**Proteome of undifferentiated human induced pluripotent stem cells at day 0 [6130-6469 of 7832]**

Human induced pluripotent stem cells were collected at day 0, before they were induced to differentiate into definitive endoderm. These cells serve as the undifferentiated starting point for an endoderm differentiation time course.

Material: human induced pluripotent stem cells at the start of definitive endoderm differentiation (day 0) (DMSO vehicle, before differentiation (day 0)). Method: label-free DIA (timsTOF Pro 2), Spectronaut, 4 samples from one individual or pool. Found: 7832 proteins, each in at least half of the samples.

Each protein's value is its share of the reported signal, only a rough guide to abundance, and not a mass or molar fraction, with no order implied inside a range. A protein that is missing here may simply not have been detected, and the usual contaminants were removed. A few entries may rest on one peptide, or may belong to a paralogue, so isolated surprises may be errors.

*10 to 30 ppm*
symbol,accession,name
ACADS,P16219,"Short-chain specific acyl-CoA dehydrogenase, mitochondrial"
ACBD6,Q9BR61,Acyl-CoA-binding domain-containing protein 6
ACTR6,Q9GZN1,Actin-related protein 6
ACVR1,Q04771,Activin receptor type-1
ACVR1B,P36896,Activin receptor type-1B
ADAMTS19,Q8TE59,A disintegrin and metalloproteinase with thrombospondin motifs 19
ADNP2,Q6IQ32,Activity-dependent neuroprotector homeobox protein 2
AIRIM,Q9NX04,AFG2-interacting ribosome maturation factor
ALDH1L2,Q3SY69,Mitochondrial 10-formyltetrahydrofolate dehydrogenase
ALKBH4,Q9NXW9,Alpha-ketoglutarate-dependent dioxygenase alkB homolog 4
ANKRD46,Q86W74,Ankyrin repeat domain-containing protein 46
AP3M2,P53677,AP-3 complex subunit mu-2
APAF1,O14727,Apoptotic protease-activating factor 1
APBB2,Q92870,Amyloid beta precursor protein binding family B member 2
ARHGAP44,Q17R89,Rho GTPase-activating protein 44
ARL5B,Q96KC2,ADP-ribosylation factor-like protein 5B
ARNT,P27540,Aryl hydrocarbon receptor nuclear translocator
ATG4C,Q96DT6,Cysteine protease ATG4C
ATP13A3,Q9H7F0,Polyamine-transporting ATPase 13A3
ATP9B,O43861,Probable phospholipid-transporting ATPase IIB
B3GALT1,Q9Y5Z6,"Beta-1,3-galactosyltransferase 1"
B4GALT7,Q9UBV7,"Beta-1,4-galactosyltransferase 7"
BAIAP2,Q9UQB8,BAR/IMD domain-containing adapter protein 2
BMPR1A,P36894,Bone morphogenetic protein receptor type-1A
BOK,Q9UMX3,Bcl-2-related ovarian killer protein
BOLA3,Q53S33,BolA-like protein 3
BORCS5,Q969J3,BLOC-1-related complex subunit 5
BRCA2,P51587,Breast cancer type 2 susceptibility protein
BRD1,O95696,Bromodomain-containing protein 1
BRD9,Q9H8M2,Bromodomain-containing protein 9
BRK1,Q8WUW1,Protein BRICK1
C17orf75,Q9HAS0,Protein Njmu-R1
C19orf47,Q8N9M1,Uncharacterized protein C19orf47
C7orf25,Q9BPX7,UPF0415 protein C7orf25
CACUL1,Q86Y37,CDK2-associated and cullin domain-containing protein 1
CADM1,Q9BY67,Cell adhesion molecule 1
CAMLG,P49069,Guided entry of tail-anchored proteins factor CAMLG
CASC3,O15234,Protein CASC3
CCDC88C,Q9P219,Protein Daple
CCNB2,O95067,G2/mitotic-specific cyclin-B2
CCNY,Q8ND76,Cyclin-Y
CD58,P19256,Lymphocyte function-associated antigen 3
CDC42SE2,Q9NRR3,CDC42 small effector protein 2
CDK8,P49336,Cyclin-dependent kinase 8
CDPF1,Q6NVV7,Cysteine-rich DPF motif domain-containing protein 1
CENPK,Q9BS16,Centromere protein K
CENPVL1/CENPVL3/CENPVL2,A0A0U1RR11,Centromere protein V-like protein 1
CEP131,Q9UPN4,Centrosomal protein of 131 kDa
CINP,Q9BW66,Cyclin-dependent kinase 2-interacting protein
CIZ1,Q9ULV3,Cip1-interacting zinc finger protein
CKAP2L,Q8IYA6,Cytoskeleton-associated protein 2-like
CNKSR1,Q969H4,Connector enhancer of kinase suppressor of ras 1
CNNM4,Q6P4Q7,Metal transporter CNNM4
COG2,Q14746,Conserved oligomeric Golgi complex subunit 2
COG3,Q96JB2,Conserved oligomeric Golgi complex subunit 3
COG7,P83436,Conserved oligomeric Golgi complex subunit 7
COQ6,Q9Y2Z9,"Ubiquinone biosynthesis monooxygenase COQ6, mitochondrial"
COQ9,O75208,"Ubiquinone biosynthesis protein COQ9, mitochondrial"
CRB2,Q5IJ48,Protein crumbs homolog 2
CREG1,O75629,Protein CREG1
CTU1,Q7Z7A3,Cytoplasmic tRNA 2-thiolation protein 1
CWC22,Q9HCG8,Pre-mRNA-splicing factor CWC22 homolog
CYP20A1,Q6UW02,Cytochrome P450 20A1
CYP27A1,Q02318,"Sterol 26-hydroxylase, mitochondrial"
DCP2,Q8IU60,m7GpppN-mRNA hydrolase
DDHD2,O94830,Triacylglycerol hydrolase DDHD2
DDX11,Q96FC9,ATP-dependent DNA helicase DDX11
DGLUCY,Q7Z3D6,"D-glutamate cyclase, mitochondrial"
DLK1,P80370,Protein delta homolog 1
DMAC2L,Q99766,"ATP synthase subunit s, mitochondrial"
DOCK6,Q96HP0,Dedicator of cytokinesis protein 6
DOCK8,Q8NF50,Dedicator of cytokinesis protein 8
DPM3,Q9P2X0,Dolichol-phosphate mannosyltransferase subunit 3
DRAP1,Q14919,Dr1-associated corepressor
DTNA,Q9Y4J8,Dystrobrevin alpha
EAPP,Q56P03,E2F-associated phosphoprotein
ECE1,P42892,Endothelin-converting enzyme 1
EFR3A,Q14156,Protein EFR3 homolog A
EGLN1,Q9GZT9,Egl nine homolog 1
ELF1,P32519,ETS-related transcription factor Elf-1
EML2,O95834,Echinoderm microtubule-associated protein-like 2
EML3,Q32P44,Echinoderm microtubule-associated protein-like 3
ENPP4,Q9Y6X5,Bis(5'-adenosyl)-triphosphatase ENPP4
ENTPD6,O75354,Ectonucleoside triphosphate diphosphohydrolase 6
EPG5,Q9HCE0,Ectopic P granules protein 5 homolog
EPN3,Q9H201,Epsin-3
ERBB3,P21860,Receptor tyrosine-protein kinase erbB-3
ERLEC1,Q96DZ1,Endoplasmic reticulum lectin 1
ETNPPL,Q8TBG4,Ethanolamine-phosphate phospho-lyase
FAAP100,Q0VG06,Fanconi anemia core complex-associated protein 100
FAM107B,Q9H098,Protein FAM107B
FER1L6,Q2WGJ9,Fer-1-like protein 6
FERRY3,Q9NQ89,Ferry endosomal RAB5 effector complex subunit 3
FGD6,Q6ZV73,"FYVE, RhoGEF and PH domain-containing protein 6"
FHIP1A,Q05DH4,FHF complex subunit HOOK-interacting protein 1A
FNDC3B,Q53EP0,Fibronectin type III domain-containing protein 3B
FOXP1,Q9H334,Forkhead box protein P1
FPGT,O14772,Fucose-1-phosphate guanylyltransferase
GALK2,Q01415,N-acetylgalactosamine kinase
GCFC2,P16383,Intron Large complex component GCFC2
GEMIN7,Q9H840,Gem-associated protein 7
GID4,Q8IVV7,Glucose-induced degradation protein 4 homolog
GNA14,O95837,Guanine nucleotide-binding protein subunit alpha-14
GOLGA4,Q13439,Golgin subfamily A member 4
GOSR1,O95249,Golgi SNAP receptor complex member 1
GPATCH11,Q8N954,G patch domain-containing protein 11
GPBP1L1,Q9HC44,Vasculin-like protein 1
GPC2,Q8N158,Glypican-2
GPR50,Q13585,Melatonin-related receptor
GPRASP2,Q96D09,G-protein coupled receptor-associated sorting protein 2
GRK6,P43250,G protein-coupled receptor kinase 6
GRN,P28799,Progranulin
HEATR5A,Q86XA9,HEAT repeat-containing protein 5A
HEMK2,Q9Y5N5,Methyltransferase HEMK2
HEXIM1,O94992,Protein HEXIM1
HJURP,Q8NCD3,Holliday junction recognition protein
HNF1A,P20823,Hepatocyte nuclear factor 1-alpha
IBA57,Q5T440,"Iron-sulfur cluster assembly factor IBA57, mitochondrial"
IBTK,Q9P2D0,Inhibitor of Bruton tyrosine kinase
ICAM3,P32942,Intercellular adhesion molecule 3
IFT122,Q9HBG6,Intraflagellar transport protein 122 homolog
IGFBPL1,Q8WX77,Insulin-like growth factor-binding protein-like 1
IMPACT,Q9P2X3,Protein IMPACT
INPP5B,P32019,"Type II inositol 1,4,5-trisphosphate 5-phosphatase"
INTS6L,Q5JSJ4,Integrator complex subunit 6-like
IRS1,P35568,Insulin receptor substrate 1
IRS2,Q9Y4H2,Insulin receptor substrate 2
ITGA7,Q13683,Integrin alpha-7
ITGA9,Q13797,Integrin alpha-9
ITSN1,Q15811,Intersectin-1
JAGN1,Q8N5M9,Protein jagunal homolog 1
KAT14,Q9H8E8,Cysteine-rich protein 2-binding protein
KAT2A,Q92830,Histone acetyltransferase KAT2A
KBTBD7,Q8WVZ9,Kelch repeat and BTB domain-containing protein 7
KCNK6,Q9Y257,Potassium channel subfamily K member 6
KIAA0586,Q9BVV6,Protein TALPID3
KIF13A,Q9H1H9,Kinesin-like protein KIF13A
KIF3C,O14782,Kinesin-like protein KIF3C
KIT,P10721,Mast/stem cell growth factor receptor Kit
KLHDC3,Q9BQ90,Kelch domain-containing protein 3
KLHL22,Q53GT1,Kelch-like protein 22
KLHL36,Q8N4N3,Kelch-like protein 36
KMT2B,Q9UMN6,Histone-lysine N-methyltransferase 2B
KPTN,Q9Y664,KICSTOR complex protein kaptin
LARGE1,O95461,Xylosyl- and glucuronyltransferase LARGE1
LDB2,O43679,LIM domain-binding protein 2
LMO4,P61968,LIM domain transcription factor LMO4
LMO7,Q8WWI1,LIM domain only protein 7
LPL,P06858,Lipoprotein lipase
LRCH1,Q9Y2L9,Leucine-rich repeat and calponin homology domain-containing protein 1
LRR1,Q96L50,Leucine-rich repeat protein 1
LRRN1,Q6UXK5,Leucine-rich repeat neuronal protein 1
LTBP1,Q14766,Latent-transforming growth factor beta-binding protein 1
LZTS2,Q9BRK4,Leucine zipper putative tumor suppressor 2
MARF1,Q9Y4F3,Meiosis regulator and mRNA stability factor 1
MCRIP2,Q9BUT9,MAPK regulated corepressor interacting protein 2
MED26,O95402,Mediator of RNA polymerase II transcription subunit 26
MEF2D,Q14814,Myocyte-specific enhancer factor 2D
MGMT,P16455,Methylated-DNA--protein-cysteine methyltransferase
MICOS13,Q5XKP0,MICOS complex subunit MIC13
MICU2,Q8IYU8,"Calcium uptake protein 2, mitochondrial"
MITD1,Q8WV92,MIT domain-containing protein 1
MKRN2,Q9H000,E3 ubiquitin-protein ligase makorin-2
MLKL,Q8NB16,Mixed lineage kinase domain-like protein
MLYCD,O95822,"Malonyl-CoA decarboxylase, mitochondrial"
MND1,Q9BWT6,Meiotic nuclear division protein 1 homolog
MOCS1,Q9NZB8,Molybdenum cofactor biosynthesis protein 1
MSRB2,Q9Y3D2,"Methionine-R-sulfoxide reductase B2, mitochondrial"
MT-ATP8,P03928,ATP synthase F(0) complex subunit 8
MT1E,P04732,Metallothionein-1E
MT2A,P02795,Metallothionein-2
MTFMT,Q96DP5,"Methionyl-tRNA formyltransferase, mitochondrial"
MTIF3,Q9H2K0,"Translation initiation factor IF-3, mitochondrial"
MTO1,Q9Y2Z2,"5-taurinomethyluridine-[tRNA] synthase subunit MTO1, mitochondrial"
MYO18A,Q92614,Unconventional myosin-XVIIIa
MYO19,Q96H55,Unconventional myosin-XIX
MYOF,Q9NZM1,Myoferlin
NAB2,Q15742,NGFI-A-binding protein 2
NATD1,Q8N6N6,Protein NATD1
NAV2,Q8IVL1,Neuron navigator 2
NAV3,Q8IVL0,Neuron navigator 3
NAXD,Q8IW45,ATP-dependent (S)-NAD(P)H-hydrate dehydratase
NCAM1,P13591,Neural cell adhesion molecule 1
NCBP2AS2,Q69YL0,Protein NCBP2AS2
NEK7,Q8TDX7,Serine/threonine-protein kinase Nek7
NET1,Q7Z628,Neuroepithelial cell-transforming gene 1 protein
NFASC,O94856,Neurofascin
NHEJ1,Q9H9Q4,Non-homologous end-joining factor 1
NLGN2,Q8NFZ4,Neuroligin-2
NLRP6,P59044,"NACHT, LRR and PYD domains-containing protein 6"
NMU,P48645,Neuromedin-U
NOA1,Q8NC60,Nitric oxide-associated protein 1
NOL4,O94818,Nucleolar protein 4
NRCAM,Q92823,Neuronal cell adhesion molecule
NSD1,Q96L73,"Histone-lysine N-methyltransferase, H3 lysine-36 specific"
NSMCE3,Q96MG7,Non-structural maintenance of chromosomes element 3 homolog
NTN1,O95631,Netrin-1
ORC5,O43913,Origin recognition complex subunit 5
ORC6,Q9Y5N6,Origin recognition complex subunit 6
OSBP2,Q969R2,Oxysterol-binding protein 2
OSBPL6,Q9BZF3,Oxysterol-binding protein-related protein 6
PARP14,Q460N5,Protein mono-ADP-ribosyltransferase PARP14
PARP16,Q8N5Y8,Protein mono-ADP-ribosyltransferase PARP16
PATJ,Q8NI35,InaD-like protein
PCMTD2,Q9NV79,Protein-L-isoaspartate O-methyltransferase domain-containing protein 2
PCSK9,Q8NBP7,Proprotein convertase subtilisin/kexin type 9
PEX12,O00623,Peroxisome assembly protein 12
PFDN5,Q99471,Prefoldin subunit 5
PHF12,Q96QT6,PHD finger protein 12
PHKA2,P46019,"Phosphorylase b kinase regulatory subunit alpha, liver isoform"
PIAS1,O75925,E3 SUMO-protein ligase PIAS1
PIF1,Q9H611,ATP-dependent DNA helicase PIF1
PITPNM1,O00562,Membrane-associated phosphatidylinositol transfer protein 1
PJA2,O43164,E3 ubiquitin-protein ligase Praja-2
PKP4,Q99569,Plakophilin-4
PLA2G15,Q8NCC3,Lysosomal phospholipase A and acyltransferase
PLEKHF2,Q9H8W4,Pleckstrin homology domain-containing family F member 2
PLPP5,Q8NEB5,Phospholipid phosphatase 5
PNPLA8,Q9NP80,Calcium-independent phospholipase A2-gamma
POLR3C,Q9BUI4,DNA-directed RNA polymerase III subunit RPC3
POLR3E,Q9NVU0,DNA-directed RNA polymerase III subunit RPC5
POLR3H,Q9Y535,DNA-directed RNA polymerase III subunit RPC8
POM121,Q96HA1,Nuclear envelope pore membrane protein POM 121
PPFIBP1,Q86W92,Liprin-beta-1
PPP1R14B,Q96C90,Protein phosphatase 1 regulatory subunit 14B
PPP2R5A,Q15172,Serine/threonine-protein phosphatase 2A 56 kDa regulatory subunit alpha isoform
PRDM10,Q9NQV6,PR domain zinc finger protein 10
PROSER3,Q2NL68,Proline and serine-rich protein 3
PRPF18,Q99633,Pre-mRNA-splicing factor 18
PSMB8,P28062,Proteasome subunit beta type-8
PSME3IP1,Q9GZU8,PSME3-interacting protein
PSMG4,Q5JS54,Proteasome assembly chaperone 4
PTER,Q96BW5,N-acetyltaurine hydrolase
PTPRJ,Q12913,Receptor-type tyrosine-protein phosphatase eta
PUS7L,Q9H0K6,Pseudouridylate synthase PUS7L
RAB31,Q13636,Ras-related protein Rab-31
RAB38,P57729,Ras-related protein Rab-38
RABEP2,Q9H5N1,Rab GTPase-binding effector protein 2
RABGAP1L,Q5R372,Rab GTPase-activating protein 1-like
RABL2A/RABL2B,Q9UBK7,Rab-like protein 2A
RAD54B,Q9Y620,DNA repair and recombination protein RAD54B
RALBP1,Q15311,RalA-binding protein 1
RALGAPA1,Q6GYQ0,Ral GTPase-activating protein subunit alpha-1
RALGAPB,Q86X10,Ral GTPase-activating protein subunit beta
RANBP6,O60518,Ran-binding protein 6
RAPGEF2,Q9Y4G8,Rap guanine nucleotide exchange factor 2
RASAL2,Q9UJF2,Ras GTPase-activating protein nGAP
RCCD1,A6NED2,RCC1 domain-containing protein 1
RCHY1,Q96PM5,RING finger and CHY zinc finger domain-containing protein 1
RETSAT,Q6NUM9,"All-trans-retinol 13,14-reductase"
RGL2,O15211,Ral guanine nucleotide dissociation stimulator-like 2
RHPN2P1,A8MT19,Putative rhophilin-2-like protein RHPN2P1
RING1,Q06587,E3 ubiquitin-protein ligase RING1
RIPK4,P57078,Receptor-interacting serine/threonine-protein kinase 4
RMDN3,Q96TC7,Regulator of microtubule dynamics protein 3
RNF123,Q5XPI4,E3 ubiquitin-protein ligase RNF123
RNF13,O43567,E3 ubiquitin-protein ligase RNF13
RPAP2,Q8IXW5,Putative RNA polymerase II subunit B1 CTD phosphatase RPAP2
RPS6KB1,P23443,Ribosomal protein S6 kinase beta-1
RRN3,Q9NYV6,RNA polymerase I-specific transcription initiation factor RRN3
RTN4IP1,Q8WWV3,"NAD(P)H oxidoreductase RTN4IP1, mitochondrial"
SAP30L,Q9HAJ7,Histone deacetylase complex subunit SAP30L
SBF1,O95248,Myotubularin-related protein 5
SDAD1,Q9NVU7,Protein SDA1 homolog
SDR39U1,Q9NRG7,Epimerase family protein SDR39U1
SEMA4D,Q92854,Semaphorin-4D
SEMA5B,Q9P283,Semaphorin-5B
SENP1,Q9P0U3,Sentrin-specific protease 1
SESN3,P58005,Sestrin-3
SETX,Q7Z333,Probable helicase senataxin
SFSWAP,Q12872,"Splicing factor, suppressor of white-apricot homolog"
SIK3,Q9Y2K2,Serine/threonine-protein kinase SIK3
SINHCAF,Q9NP50,SIN3-HDAC complex-associated factor
SKIL,P12757,Ski-like protein
SLC15A4,Q8N697,Solute carrier family 15 member 4
SLC2A6,Q9UGQ3,"Solute carrier family 2, facilitated glucose transporter member 6"
SLFN11,Q7Z7L1,Schlafen family member 11
SMAD5,Q99717,Mothers against decapentaplegic homolog 5
SMARCA2,P51531,SWI/SNF-related matrix-associated actin-dependent regulator of chromatin subfamily A member 2
SMIM12,Q96EX1,Small integral membrane protein 12
SMPD1,P17405,Sphingomyelin phosphodiesterase
SMTN,P53814,Smoothelin
SNCG,O76070,Gamma-synuclein
SNUPN,O95149,Snurportin-1
SNX24,Q9Y343,Sorting nexin-24
SRSF8,Q9BRL6,Serine/arginine-rich splicing factor 8
ST6GAL1,P15907,"Beta-galactoside alpha-2,6-sialyltransferase 1"
STARD10,Q9Y365,START domain-containing protein 10
STK11IP,Q8N1F8,Serine/threonine-protein kinase 11-interacting protein
TAF4B,Q92750,Transcription initiation factor TFIID subunit 4B
TAF5L,O75529,TAF5-like RNA polymerase II p300/CBP-associated factor-associated factor 65 kDa subunit 5L
TARS3,A2RTX5,"Threonine--tRNA ligase 2, cytoplasmic"
TBC1D16,Q8TBP0,TBC1 domain family member 16
TBC1D22A,Q8WUA7,TBC1 domain family member 22A
TCEAL9,Q9UHQ7,Transcription elongation factor A protein-like 9
TGIF2,Q9GZN2,Homeobox protein TGIF2
THUMPD2,Q9BTF0,U6 snRNA (guanine-N(2))-methyltransferase THUMPD2
TIMM17B,O60830,Mitochondrial import inner membrane translocase subunit Tim17-B
TINF2,Q9BSI4,TERF1-interacting nuclear factor 2
TMEM132A,Q24JP5,Transmembrane protein 132A
TOR1B,O14657,Torsin-1B
TP53I11,O14683,Tumor protein p53-inducible protein 11
TRIP11,Q15643,Thyroid receptor-interacting protein 11
TRMT11,Q7Z4G4,tRNA (guanine(10)-N(2))-methyltransferase TRMT11
TRMU,O75648,Mitochondrial tRNA-specific 2-thiouridylase 1
TRPC4AP,Q8TEL6,Short transient receptor potential channel 4-associated protein
TRUB2,O95900,"Pseudouridylate synthase TRUB2, mitochondrial"
TSC22D2,O75157,TSC22 domain family protein 2
TSKU,Q8WUA8,Tsukushi
TSPAN14,Q8NG11,Tetraspanin-14
UACA,Q9BZF9,Uveal autoantigen with coiled-coil domains and ankyrin repeats
UBXN6,Q9BZV1,UBX domain-containing protein 6
UPF3A,Q9H1J1,Regulator of nonsense transcripts 3A
URGCP,Q8TCY9,Up-regulator of cell proliferation
USP25,Q9UHP3,Ubiquitin carboxyl-terminal hydrolase 25
USP36,Q9P275,Ubiquitin carboxyl-terminal hydrolase 36
VAMP7,P51809,Vesicle-associated membrane protein 7
VASN,Q6EMK4,Vasorin
VLDLR,P98155,Very low-density lipoprotein receptor
VPS26B,Q4G0F5,Vacuolar protein sorting-associated protein 26B
VPS37A,Q8NEZ2,Vacuolar protein sorting-associated protein 37A
WASF1,Q92558,Actin-binding protein WASF1
WDR20,Q8TBZ3,WD repeat-containing protein 20
WDR59,Q6PJI9,GATOR2 complex protein WDR59
WDR62,O43379,WD repeat-containing protein 62
WEE1,P30291,Wee1-like protein kinase
WIPF2,Q8TF74,WAS/WASL-interacting protein family member 2
ZBED1,O96006,E3 SUMO-protein ligase ZBED1
ZFAND3,Q9H8U3,AN1-type zinc finger protein 3
ZFP36L2,P47974,mRNA decay activator protein ZFP36L2
ZFYVE9,O95405,Zinc finger FYVE domain-containing protein 9
ZNF330,Q9Y3S2,Zinc finger protein 330
ZNF552,Q9H707,Zinc finger protein 552
ZNF589,Q86UQ0,Zinc finger protein 589
ZNF609,O15014,Zinc finger protein 609
ZNF644,Q9H582,Zinc finger protein 644
ZNF66,Q6ZN08,Zinc finger protein 66
ZNF90,Q03938,Zinc finger protein 90
ZRSR2P1/ZRSR2,Q15695,U2 small nuclear ribonucleoprotein auxiliary factor 35 kDa subunit-related protein 1
ZSWIM8,A7E2V4,Zinc finger SWIM domain-containing protein 8